== KLHL36 (Kelch-like protein 36) in Homo sapiens ==

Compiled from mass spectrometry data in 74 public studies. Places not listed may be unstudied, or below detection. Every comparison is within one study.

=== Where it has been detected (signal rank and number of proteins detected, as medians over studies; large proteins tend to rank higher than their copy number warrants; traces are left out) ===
  memory T cells  #2000 of 5500 (1 study)
  naive T cells  #2100 of 5400 (1 study)
  skin tumor  #2900 of 6500 (1 study)
  iPSC-derived midbrain progenitor cells  #3000 of 6700 (1 study)
  Panc 10.05 cells  #2900 of 5500 (1 study)
  IMR-90 cells  #3500 of 7500 (1 study)
  NCI-H292 cells  #3200 of 6000 (1 study)
  Ramos cells  #3500 of 6800 (1 study)
  cervical squamous cell carcinoma cells  #3400 of 6300 (1 study)
  peripheral blood mononuclear cells  #3200 of 5500 (2 studies, 2300 to 4100)
  myocardium  #3500 of 6000 (1 study)
  iPSC-derived microglia  #3800 of 6700 (2 studies, 3700 to 3900)
  kidney tubular epithelial cells  #4500 of 9200 (1 study)
  HEK293T cells  #4300 of 8100 (2 studies, 3500 to 5100)
  Jurkat cells  #4300 of 7700 (1 study)
  RCC4 cells  #4000 of 6300 (1 study)
  MDA-MB-468 cells  #5300 of 11000 (1 study)
  THP-1 cells  #4100 of 6300 (2 studies, 3800 to 4300)
  HMy2.C1R cells  #4600 of 7700 (1 study)
  K562 cells  #4700 of 7500 (7 studies, 4200 to 5100)
  MCF7 cells  #5000 of 8100 (4 studies, 2000 to 5500)
  iPSC-derived dopaminergic neurons  #5200 of 8800 (1 study)
  Merkel cell carcinoma xenograft tumor (Homo sapiens with Mus musculus)  #5800 of 11000 (1 study)
  NALM-6 cells  #5300 of 8100 (1 study)
  Calu-3 cells (Homo sapiens with Severe acute respiratory syndrome coronavirus 2)  #5100 of 7400 (1 study)
  H441 cells  #5200 of 7600 (1 study)
  MCF10A cells  #5500 of 8300 (2 studies, 5000 to 6000)
  MDA-MB-231 cells  #5900 of 9500 (2 studies, 5800 to 6000)
  HEK293 cells  #5700 of 8800 (2 studies, 5500 to 5900)
  SK-MEL-2 cells  #5600 of 8000 (1 study)
  A549 cells (Homo sapiens with Influenza A virus)  #5800 of 8600 (1 study)
  LS180 cells  #6600 of 11000 (1 study)
  trophectoderm-like cells  #5900 of 8600 (1 study)
  HCT116 cells  #6000 of 9000 (3 studies, 5700 to 7000)
  A375 cells  #6100 of 9000 (1 study)
  1321N1 cells  #6900 of 11000 (1 study)
  colorectal tumor  #6900 of 10000 (1 study)

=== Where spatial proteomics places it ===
  cytosol  NCI-H2009 cells, HEK293 cells, SGBS preadipocytes
  cytosol, including cytoskeleton  HCC827 cells, NCI-H322 cells

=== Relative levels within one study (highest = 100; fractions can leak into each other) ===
  HCC70 cells 100, MCF7 cells 74, HCC1187 cells 71, HCC1937 cells 63, down to SK-BR-3 cells 40
  HCC1143 cells 100, MCF7 cells 67, SUM149PT cells 65, T47D cells 58, down to MDA-MB-157 cells 35
  COG-LL-355h cells 100, COG-LL-394h cells 58, TALL-104 cells 58, LC4-1 cells 54, down to ALL-SIL cells 17
  Panc 10.05 cells 100, AsPC-1 cells 10, PANC-1 cells 9, SW1990 cells 2

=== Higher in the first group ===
  gefitinib (48 h) vs untreated, both with control siRNA, in human A431 epidermoid carcinoma cells: 1.5× (n=3)
  tazemetostat vs DMSO, wild-type HIV-1 infection, in human CD4+ T cells infected in vitro with wild-type HIV-1: 1.7× (n=6)
  Torin vs DMSO, in cultured human cells (FamC set): 1.7× (n=4)
  Torin vs DMSO, in cultured human cells (FamB set): 1.6× (n=4)
  gefitinib-resistant HCC827/GR vs parental HCC827, in human HCC827 lung adenocarcinoma cells: 2.2× (n=3)
  14 days on 2D polystyrene vs day 0, in CD34-positive hematopoietic stem cells from mobilized peripheral blood of healthy donors, expanded in vitro: 3.3× (n=4)
  day 17 of differentiation vs day 0, in human induced pluripotent stem cells differentiated into keratinocytes in culture: 2.8× (n=5)
  day 9 of differentiation vs day 0 iPSCs, in human Ff-I01 iPSCs differentiated into hepatocyte-like cells in 2D culture: 1.5× (n=3)
  day 11 of differentiation vs day 0 iPSCs, in human Ff-I01 iPSCs differentiated into hepatocyte-like cells in 2D culture: 2.1× (n=3)
  day 13 of differentiation vs day 0 iPSCs, in human Ff-I01 iPSCs differentiated into hepatocyte-like cells in 2D culture: 2.1× (n=3)
  day 17 of differentiation vs day 0 iPSCs, in human Ff-I01 iPSCs differentiated into hepatocyte-like cells in 2D culture: 2.1× (n=2)
  differentiation day 2 (48 h) vs proliferating myoblasts (day -1), in immortalized human KM155C25 skeletal muscle satellite cells: 1.4× (n=3)
  differentiation day 3 (72 h) vs proliferating myoblasts (day -1), in immortalized human KM155C25 skeletal muscle satellite cells: 1.4× (n=3)
  differentiation day 4 (96 h) vs proliferating myoblasts (day -1), in immortalized human KM155C25 skeletal muscle satellite cells: 1.4× (n=3)
  10 nM R1881 vs ethanol vehicle, in human LNCaP cells grown in charcoal-stripped serum medium: 3.2× (n=3)
  co-culture with neural progenitor cells vs spheroids alone, in human MCF-7 breast cancer cells FACS-sorted from 3D spheroids: 1.5× (n=4)
  JNJ-64619178 plus indisulam (96 h) vs DMSO, in human PSN1 pancreatic cancer cells: 1.7× (n=8)
  CTCF degradation by IAA (48 h) vs untreated, in human SEM B-cell acute lymphoblastic leukemia cells carrying an auxin-inducible degron on CTCF: 1.4× (n=3)
  PMA-differentiated M0 macrophages vs undifferentiated THP-1 monocytes, in PMA-differentiated human THP-1 macrophages vs human THP-1 cells: 1.5× (n=3)

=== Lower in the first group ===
  osteogenic induction for 14 days vs growth medium (day 0), mock control cells, in human ASC/TERT1 adipose-derived mesenchymal stem cells carrying an empty vector: 1.9× (n=3)
  EBV infection (2 days) vs uninfected, in primary B cells isolated from human peripheral blood and cultured: 2.9× (n=3)
  EBV infection (4 days) vs uninfected, in primary B cells isolated from human peripheral blood and cultured: 3.4× (n=3)
  EBV infection (7 days) vs uninfected, in primary B cells isolated from human peripheral blood and cultured: 3.1× (n=3)
  EBV infection (14 days) vs uninfected, in primary B cells isolated from human peripheral blood and cultured: 2.5× (n=3)
  EBV infection (28 days) vs uninfected, in primary B cells isolated from human peripheral blood and cultured: 2.7× (n=3)
  day 1 vs day 0 of neuronal differentiation, in H9 human embryonic stem cells differentiating into induced neurons by NGN2 induction: 1.6× (n=2)
  day 12 vs day 0 of neuronal differentiation, in H9 human embryonic stem cells differentiating into induced neurons by NGN2 induction: 1.3× (n=2)
  passage 0 vs day 17 of differentiation, in human induced pluripotent stem cells differentiated into keratinocytes in culture: 2.4× (n=5)
  long-term estrogen-deprived (LTED) vs parental, both serum-starved and unstimulated, in human MCF7 breast cancer cells: 4× (n=3)
  IFNγ (250 U/ml, 48 h) vs untreated, in human MD55A3 melanoma cells: quantified only in Untreated (n=2)
  vvDD-IL2 vaccinia virus infection vs mock, in human PANC-1 pancreatic carcinoma cells: 1.3× (n=4)
  sotorasib (3 days) vs DMSO, in human pancreatic ductal adenocarcinoma cells: 1.7× (n=3)
  sotorasib (5 days) vs DMSO, in human pancreatic ductal adenocarcinoma cells: 2.5× (n=3)

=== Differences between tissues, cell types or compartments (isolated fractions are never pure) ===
  nucleus vs cytosol, resting cells, in Homo sapiens CD4+ T cells: 2× lower (n=3)
  membrane/organelle fraction vs cytosol, resting cells, in Homo sapiens CD4+ T cells: 1.3× lower (n=3)

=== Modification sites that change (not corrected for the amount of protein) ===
  S17 phosphorylation (Q8N4N3): rapamycin vs DMSO, both with anti-IgM, in human BL-2 Burkitt lymphoma cells: 6.3× lower (n=2)
  S17 phosphorylation (Q8N4N3): 10% serum (10 min) vs untreated, in human ML-1 cells: 3.2× lower (n=4)